**Danio rerio thoc7 (THO complex subunit 7 homolog)**

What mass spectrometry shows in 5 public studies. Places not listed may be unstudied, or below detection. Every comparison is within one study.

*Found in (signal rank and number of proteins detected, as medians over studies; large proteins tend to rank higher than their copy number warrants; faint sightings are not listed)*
PAC2 cells	#3000 of 6400 (1 study)
embryo	#3700 of 7700 (1 study)
larva	#3500 of 6000 (1 study)
atrium	#3400 of 5300 (1 study)
larval trunk	#4600 of 6800 (1 study)

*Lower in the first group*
day 28 (late stationary phase) vs day 4 (early exponential phase) [zebrafish PAC2 embryonic cell line cultured cells]: 2.2-fold (n=3)